== Mitochondrial proton/calcium exchanger protein (LETM1), Homo sapiens (entries 1 to 272 of 1088) ==

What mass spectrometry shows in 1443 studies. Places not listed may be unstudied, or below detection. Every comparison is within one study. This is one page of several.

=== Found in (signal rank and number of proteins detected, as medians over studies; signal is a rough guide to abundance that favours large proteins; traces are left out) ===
- KMS-34 cells [rank 62 of 4700 (1 study)]
- mammary xenograft tumor (Homo sapiens with Mus musculus) [rank 110 of 8100 (1 study)]
- RC-K8 cells [rank 130 of 7800 (1 study)]
- JJN-3 cells [rank 170 of 8400 (1 study)]
- cultured breast cell line [rank 180 of 6900 (1 study)]
- N/TERT-1 keratinocytes [rank 180 of 6900 (1 study)]
- NUGC-4 cells [rank 100 of 2300 (1 study)]
- MKN45 cells [rank 140 of 2400 (1 study)]
- myospheres [rank 140 of 2500 (1 study)]
- Huh7 cells (Homo sapiens with MERS coronavirus) [rank 230 of 6900 (1 study)]
- proximal tubular epithelial cells [rank 230 of 6400 (1 study)]
- NCI-H929 cells [rank 300 of 8500 (1 study)]
- SF188 cells [rank 170 of 2800 (1 study)]
- MEL202 R625G-DEG cells [rank 300 of 7900 (1 study)]
- pericytes (Homo sapiens with Severe acute respiratory syndrome coronavirus 2) [rank 290 of 6500 (1 study)]
- astrocytes (Homo sapiens with Human immunodeficiency virus 1 with Severe acute respiratory syndrome coronavirus 2) [rank 290 of 5600 (1 study)]
- pancreatic cancer cell lines [rank 230 of 3500 (1 study)]
- GP2d cells [rank 320 of 6200 (1 study)]
- pericytes (Homo sapiens with Human immunodeficiency virus 1 with Severe acute respiratory syndrome coronavirus 2) [rank 330 of 6500 (1 study)]
- astrocytes (Homo sapiens with Severe acute respiratory syndrome coronavirus 2) [rank 310 of 5600 (1 study)]
- iPSC-derived cardioids [rank 280 of 4600 (1 study)]
- Huh7 cells (Homo sapiens with SARS coronavirus) [rank 340 of 6500 (1 study)]
- premotor cortex [rank 260 of 3700 (1 study)]
- H4 cells [rank 310 of 5100 (1 study)]
- HBLAK cells [rank 210 of 2400 (1 study)]
- 1BR3-hTERT cells [rank 380 of 7400 (1 study)]
- A549-hACE2 cells (Homo sapiens with Severe acute respiratory syndrome coronavirus 2) [rank 360 of 6700 (1 study)]
- A549-hACE2 cells [rank 370 of 6700 (1 study)]
- kidney tubulointerstitium [rank 370 of 6800 (1 study)]
- SNU-C5 cells (Homo sapiens with Escherichia coli) [rank 440 of 9100 (1 study)]
- Hs 578T cells [rank 360 of 5800 (1 study)]
- bladder cancer cell lines [rank 330 of 4900 (1 study)]
- iPSC-derived neural cells [rank 440 of 8300 (1 study)]
- Ewing sarcoma xenograft tumors (Homo sapiens with Mus musculus) [rank 370 of 5600 (1 study)]
- HFFF-TERT fibroblasts (Homo sapiens with Human betaherpesvirus 5) [rank 420 of 7000 (2 studies, 360 to 480)]
- SNU-C5 cells [rank 450 of 8000 (1 study)]
- 293T cells (Homo sapiens with Severe acute respiratory syndrome coronavirus 2) [rank 440 of 7600 (1 study)]
- prefrontal cortex [rank 360 of 5000 (2 studies, 230 to 480)]
- MDA-MB-435 cells [rank 230 of 2000 (1 study)]
- acute myeloid leukemia cells [rank 340 of 4300 (1 study)]
- Flp-In T-REx 293 cells [rank 470 of 8300 (1 study)]
- valve interstitial cells [rank 450 of 7600 (1 study)]
- 1321N1 cells [rank 550 of 11000 (1 study)]
- LS180 cells [rank 560 of 11000 (1 study)]
- kidney tubular epithelial cells [rank 520 of 9200 (1 study)]
- LS1034 cells [rank 480 of 7900 (1 study)]
- pericytes [rank 440 of 6500 (1 study)]
- retinal pigment epithelium [rank 470 of 7100 (1 study)]
- left ventricle [rank 400 of 5000 (5 studies, 350 to 620)]
- MDA-MB-231-LM2 cells [rank 420 of 5600 (1 study)]
- prostate tumor orthograft (Homo sapiens with Mus musculus) [rank 310 of 3000 (1 study)]
- kidney tubules [rank 400 of 5000 (1 study)]
- Expi293F cells [rank 340 of 3400 (1 study)]
- A673 cells [rank 440 of 5900 (2 studies, 200 to 690)]
- D283 Med cells [rank 570 of 9600 (1 study)]
- U1 cells (Homo sapiens with Human immunodeficiency virus 1) [rank 470 of 6400 (1 study)]
- UPMM2 cells [rank 320 of 3000 (1 study)]
- organotypic epidermis [rank 480 of 6700 (1 study)]
- right ventricle myocardium [rank 310 of 2600 (1 study)]
- T-ALL cells [rank 520 of 7500 (1 study)]
- NALM-6 cells [rank 540 of 8100 (1 study)]
- ABC-1 cells [rank 350 of 3300 (1 study)]
- OMM2.3 cells [rank 350 of 3300 (1 study)]
- cultured cancer cells [rank 560 of 8300 (1 study)]
- iPSC-derived neuronal cells [rank 540 of 7600 (1 study)]
- SK-BR-3 cells [rank 460 of 5600 (3 studies, 150 to 680)]
- OV231 cells [rank 520 of 7200 (1 study)]
- hepatocyte-like cells [rank 360 of 3300 (1 study)]
- bile duct [rank 420 of 4600 (1 study)]
- jejunal enterocytes [rank 490 of 6200 (1 study)]
- urothelial tumor cells [rank 380 of 3700 (1 study)]
- left atrium [rank 460 of 5300 (1 study)]
- UPMM3 cells [rank 360 of 3200 (1 study)]
- SU.86.86 cells [rank 570 of 7900 (1 study)]
- fibroblasts (Homo sapiens with Human betaherpesvirus 5) [rank 540 of 6900 (1 study)]
- Huh7 cells [rank 540 of 7000 (12 studies, middle half 370 to 830)]
- right atrium [rank 470 of 5200 (2 studies, 440 to 500)]
- urothelial tumoroids [rank 400 of 3800 (1 study)]
- TT cells [rank 590 of 8100 (1 study)]
- MOLT-4 cells [rank 500 of 5600 (2 studies, 440 to 550)]
- cortical organoids [rank 460 of 4900 (4 studies, 300 to 580)]
- testis [rank 500 of 5700 (1 study)]
- colon goblet cells [rank 550 of 6800 (1 study)]
- iPSC-derived endothelial cells [rank 550 of 6700 (1 study)]
- interventricular septum [rank 500 of 5400 (1 study)]
- perirhinal cortex [rank 470 of 4900 (1 study)]
- kidney cortex [rank 460 of 4600 (2 studies, 410 to 520)]
- NCM460 cells [rank 250 of 1300 (1 study)]
- Mast97 cells [rank 630 of 8700 (1 study)]
- MCF7 and T47D cells [rank 580 of 7400 (1 study)]
- temporal cortex [rank 470 of 4800 (2 studies, 440 to 500)]
- RKO cells [rank 490 of 5200 (9 studies, middle half 370 to 560)]
- tumor pericytes [rank 510 of 5600 (1 study)]
- GSC456 glioblastoma stem cells [rank 580 of 7000 (1 study)]
- gastric cancer cell lines [rank 600 of 7500 (1 study)]
- MEG-01 cells [rank 590 of 7300 (2 studies, 460 to 730)]
- NCI-H1568 cells [rank 590 of 7200 (1 study)]
- OKF6/TERT1 cells [rank 450 of 4100 (1 study)]
- urothelial cells [rank 600 of 7500 (1 study)]
- 1411H cells [rank 320 of 2100 (1 study)]
- brown adipocytes [rank 390 of 3100 (1 study)]
- hepatic stellate cells [rank 570 of 6400 (1 study)]
- NUGC cells [rank 340 of 2200 (1 study)]
- SK-MEL-2 cells [rank 580 of 6600 (1 study)]
- KG-1a cells [rank 550 of 6000 (1 study)]
- urothelial cells (Homo sapiens with BK polyomavirus) [rank 620 of 7500 (1 study)]
- GAMG cells [rank 600 of 7000 (2 studies, 570 to 630)]
- ME-1 cells [rank 550 of 5800 (1 study)]
- 293T cells [rank 530 of 5400 (2 studies, 450 to 610)]
- SUM159PT cells [rank 540 of 5600 (6 studies, 220 to 4200)]
- KCNR cells [rank 680 of 8700 (1 study)]
- TEX cells [rank 600 of 6800 (1 study)]
- HFE145 cells [rank 360 of 2400 (1 study)]
- PSN1 cells [rank 700 of 8900 (1 study)]
- Panc 10.05 cells [rank 550 of 5500 (1 study)]
- breast cell lines [rank 360 of 2300 (1 study)]
- OCI-Ly1 cells [rank 670 of 7900 (1 study)]
- HepAD38 cells [rank 500 of 4400 (1 study)]
- left ventricle myocardium [rank 390 of 2700 (3 studies, 280 to 1400)]
- BJ fibroblasts [rank 380 of 2500 (1 study)]
- liver sinusoidal endothelial cells [rank 620 of 6800 (1 study)]
- MAST109 cells [rank 720 of 8700 (1 study)]
- PEO1 cells [rank 610 of 6300 (1 study)]
- occipital artery [rank 500 of 4200 (1 study)]
- WM239A cells [rank 660 of 7200 (1 study)]
- KBM-7 cells [rank 680 of 7500 (1 study)]
- pancreatic cancer cells [rank 630 of 6300 (3 studies, 260 to 1100)]
- lymphoblastoid cells [rank 480 of 3600 (2 studies, 390 to 560)]
- liver spheroids [rank 480 of 3700 (2 studies, 450 to 520)]
- hippocampal graft (Homo sapiens with Mus musculus) [rank 700 of 7600 (1 study)]
- CA1 region of hippocampus [rank 580 of 5300 (1 study)]
- cerebellum [rank 490 of 3700 (5 studies, 450 to 1200)]
- SKM-1 cells [rank 620 of 6000 (1 study)]
- luminal progenitor cells [rank 620 of 5800 (1 study)]
- HCCLM3 cells [rank 620 of 5800 (1 study)]
- HCT116 cells [rank 580 of 5100 (34 studies, middle half 470 to 890)]
- LNCaP cells [rank 580 of 5000 (8 studies, middle half 340 to 650)]
- BT12 cells [rank 400 of 2400 (1 study)]
- KM12L4a cells [rank 620 of 5600 (1 study)]
- U937 cells [rank 610 of 5400 (6 studies, 400 to 780)]
- A549 cells (Homo sapiens with Simian adenovirus Y25 with Severe acute respiratory syndrome coronavirus 2) [rank 670 of 6400 (1 study)]
- RH36 cells [rank 540 of 4300 (1 study)]
- Huh7 cells (Homo sapiens with Severe acute respiratory syndrome coronavirus 2) [rank 640 of 5900 (2 studies, 210 to 1100)]
- KM12C cells [rank 690 of 6800 (1 study)]
- fibroblasts (Homo sapiens with human cytomegalovirus) [rank 690 of 6600 (1 study)]
- MRC-5 cells (Homo sapiens with Simian adenovirus Y25 with Severe acute respiratory syndrome coronavirus 2) [rank 660 of 5900 (1 study)]
- SaOS-2 cells [rank 630 of 5400 (2 studies, 570 to 680)]
- HFF-1 cells (Homo sapiens with Human betaherpesvirus 5) [rank 610 of 5100 (1 study)]
- pleura [rank 640 of 5500 (1 study)]
- HFFF2 cells (Homo sapiens with Human betaherpesvirus 5) [rank 710 of 6800 (1 study)]
- HFFF-TERT fibroblasts (Homo sapiens with human cytomegalovirus) [rank 650 of 5800 (1 study)]
- BT-20 cells [rank 670 of 6000 (2 studies, 320 to 1000)]
- EOL-1 cells [rank 660 of 5900 (1 study)]
- NB4 cells [rank 610 of 4900 (2 studies, 590 to 630)]
- Kasumi-1 cells [rank 580 of 4500 (3 studies, 430 to 1600)]
- MFM223 and MDA-MB-231 cells [rank 730 of 6900 (1 study)]
- iPSC-derived cardiac cells [rank 730 of 6800 (1 study)]
- enteroids [rank 700 of 6300 (1 study)]
- KYSE-270 cells [rank 800 of 8300 (1 study)]
- MNT-1 cells [rank 670 of 5800 (2 studies, 380 to 970)]
- H1944 cells [rank 460 of 2700 (1 study)]
- SW1990 cells [rank 750 of 7000 (1 study)]
- entorhinal cortex [rank 620 of 4800 (1 study)]
- NB1 cells [rank 820 of 8300 (2 studies, 340 to 1300)]
- OCI-AML2 cells [rank 650 of 5200 (2 studies, 540 to 770)]
- THP-1 macrophages (Homo sapiens with Vaccinia virus) [rank 770 of 7200 (1 study)]
- cervical squamous cell carcinoma cells [rank 720 of 6300 (1 study)]
- placenta barrier model [rank 760 of 7000 (1 study)]
- left atrial appendage [rank 430 of 2200 (1 study)]
- ovarian clear cell carcinoma cells [rank 720 of 6100 (1 study)]
- A375 cells [rank 700 of 5800 (15 studies, middle half 520 to 860)]
- glioblastoma tumor [rank 520 of 3100 (1 study)]
- MKL-1 cells (Homo sapiens with Merkel cell polyomavirus) [rank 580 of 3900 (1 study)]
- Caco-2 cells (Homo sapiens with Severe acute respiratory syndrome coronavirus 2) [rank 660 of 5100 (4 studies, 550 to 1100)]
- differentiated neural progenitor cells [rank 730 of 5900 (1 study)]
- SW480 and SW620 cells [rank 580 of 3700 (1 study)]
- cerebral cortex [rank 710 of 5500 (5 studies, 460 to 1000)]
- NCI-H292 cells [rank 430 of 2000 (1 study)]
- hepatic progenitor cells [rank 560 of 3400 (1 study)]
- SD-1 cells [rank 730 of 5700 (1 study)]
- renal proximal tubular epithelial cells [rank 840 of 7500 (1 study)]
- cholangiocytes [rank 840 of 7500 (1 study)]
- Mono-Mac-6 cells [rank 750 of 6000 (1 study)]
- NCI-H23 cells [rank 720 of 5400 (2 studies, 460 to 980)]
- endothelial cells [rank 640 of 4300 (1 study)]
- SW480 cells [rank 800 of 6700 (8 studies, middle half 650 to 1300)]
- hippocampus [rank 630 of 4100 (4 studies, 500 to 680)]
- KM12SM cells [rank 800 of 6700 (1 study)]
- OCI-AML5 cells [rank 760 of 5900 (1 study)]
- HT-29 cells [rank 830 of 7100 (6 studies, 320 to 1600)]
- H1688 cells [rank 460 of 2200 (1 study)]
- colorectal cancer organoids [rank 780 of 6200 (3 studies, 410 to 2000)]
- RT-112 cells [rank 500 of 2600 (1 study)]
- SGBS preadipocytes [rank 510 of 2600 (1 study)]
- U-87 MG cells [rank 720 of 5200 (4 studies, 590 to 780)]
- MM6 cells [rank 770 of 5900 (1 study)]
- CuFi-5 cells [rank 610 of 3700 (1 study)]
- UT-7 cells [rank 770 of 5900 (1 study)]
- heart left ventricle [rank 560 of 3100 (5 studies, 390 to 770)]
- embryoid bodies [rank 860 of 7200 (1 study)]
- colon organoids [rank 750 of 5400 (2 studies, 490 to 1000)]
- A549 cells (Homo sapiens with Influenza A virus) [rank 860 of 7100 (4 studies, 770 to 1100)]
- lentoid bodies [rank 950 of 8700 (1 study)]
- skin organoid epidermis [rank 860 of 7100 (1 study)]
- PLB-985 cells [rank 790 of 5900 (1 study)]
- transplanted colon organoids [rank 700 of 4700 (1 study)]
- stem cell-derived cerebral organoids [rank 760 of 5600 (1 study)]
- QH cells [rank 610 of 3500 (1 study)]
- SET-2 cells [rank 790 of 5900 (1 study)]
- temporal artery [rank 670 of 4200 (1 study)]
- PL-21 cells [rank 780 of 5700 (1 study)]
- SK-N-SH cells (Homo sapiens with Severe acute respiratory syndrome coronavirus 2) [rank 700 of 4600 (1 study)]
- HEL92.1.7 cells [rank 790 of 5800 (1 study)]
- AML blasts [rank 790 of 5800 (2 studies, 480 to 1100)]
- BxPC-3 cells [rank 600 of 3300 (3 studies, 600 to 1200)]
- Ishikawa cells [rank 760 of 5400 (2 studies, 390 to 1100)]
- Hep3B2.1-7 cells [rank 850 of 6600 (1 study)]
- renal proximal tubular epithelial cells (Homo sapiens with BK polyomavirus) [rank 900 of 7500 (1 study)]
- fibroblasts (Homo sapiens with Murine respirovirus) [rank 890 of 7300 (1 study)]
- T-REx-293 cells [rank 880 of 7100 (2 studies, 840 to 920)]
- A549 cells (Homo sapiens with Human adenovirus C serotype 5) [rank 790 of 5600 (1 study)]
- AC16 cells (Homo sapiens with Severe acute respiratory syndrome coronavirus 2) [rank 700 of 4400 (1 study)]
- Calu-3 cells [rank 910 of 7400 (2 studies, 740 to 1100)]
- UPMD2 cells [rank 600 of 3200 (1 study)]
- MCF10A cells [rank 620 of 3400 (11 studies, middle half 560 to 920)]
- MelJuSo cells [rank 750 of 5000 (2 studies, 500 to 1000)]
- VL-17A cells [rank 830 of 6100 (1 study)]
- CD4+ CAR-T cells [rank 760 of 5100 (1 study)]
- AML cells [rank 810 of 5800 (4 studies, 360 to 1400)]
- SiHa cells (Homo sapiens with Human papillomavirus type 16) [rank 670 of 3900 (1 study)]
- THP-1 cells (Homo sapiens with Semliki Forest virus) [rank 750 of 4900 (1 study)]
- bone marrow plasma cells [rank 750 of 4900 (2 studies, 700 to 810)]
- prostate cancer cells [rank 720 of 4500 (4 studies, 280 to 1200)]
- PeTa cells [rank 650 of 3700 (1 study)]
- adipocytes [rank 660 of 3700 (2 studies, 150 to 1200)]
- glioblastoma stem cells [rank 580 of 2900 (2 studies, 240 to 930)]
- ML-2 cells [rank 820 of 5800 (1 study)]
- A549-ACE2 cells (Homo sapiens with Severe acute respiratory syndrome coronavirus 2) [rank 820 of 5700 (3 studies, 620 to 1300)]
- osteosarcoma cells [rank 910 of 7100 (1 study)]
- H1299 cells [rank 930 of 7300 (3 studies, 600 to 980)]
- EGI-1 cells [rank 830 of 5800 (1 study)]
- dermal lymphatic endothelial cells [rank 740 of 4600 (1 study)]
- WaGa cells (Homo sapiens with Merkel cell polyomavirus) [rank 700 of 4200 (1 study)]
- adrenal gland [rank 870 of 6300 (3 studies, 790 to 1600)]
- LS174T cells [rank 750 of 4700 (2 studies, 650 to 850)]
- iPSC-derived astrocytes [rank 900 of 6800 (4 studies, 190 to 3400)]
- temporal lobe [rank 670 of 3800 (1 study)]
- HEK293T cells [rank 800 of 5200 (47 studies, middle half 570 to 1000)]
- HFFF2 cells [rank 900 of 6700 (1 study)]
- VCaP cells [rank 880 of 6300 (2 studies, 510 to 1300)]
- RERF-LC-KJ cells [rank 630 of 3300 (1 study)]
- DKFZ-BT66 cells [rank 840 of 5700 (1 study)]
- neural stem cells [rank 1000 of 8400 (2 studies, 870 to 1200)]
- ERα-CALUX cells [rank 770 of 4700 (1 study)]
- MIA PaCa-2 cells [rank 800 of 5200 (12 studies, middle half 620 to 1000)]
- A549-ACE2 cells [rank 840 of 5700 (3 studies, 640 to 1300)]
- low-grade serous ovarian carcinoma cell lines [rank 830 of 5500 (1 study)]
- adrenal medulla [rank 550 of 2400 (1 study)]
- jejunal mucosa [rank 900 of 6400 (1 study)]
- EA.hy926 cells [rank 1000 of 7900 (2 studies, 730 to 1300)]
- cancer cell lines [rank 940 of 6900 (2 studies, 400 to 1500)]
- peripheral blood AML blasts [rank 840 of 5500 (1 study)]
- glioma stem cells [rank 950 of 7000 (3 studies, 720 to 1200)]
- HFFF-TERT fibroblasts (Homo sapiens with Vaccinia virus) [rank 950 of 6900 (2 studies, 600 to 1300)]
- HMC3 cells [rank 1000 of 8100 (2 studies, 790 to 1300)]
- LGG275 astrocytoma cells [rank 840 of 5300 (1 study)]
- SIG-M5 cells [rank 880 of 5800 (1 study)]
- C3A cells [rank 680 of 3400 (1 study)]
- SH-SY5Y cells [rank 980 of 7100 (15 studies, middle half 760 to 1300)]
- pancreatic β-like cell spheroids [rank 560 of 2400 (1 study)]
- dorsolateral prefrontal cortex [rank 620 of 2800 (1 study)]
- K562 cells [rank 900 of 5900 (24 studies, middle half 580 to 1100)]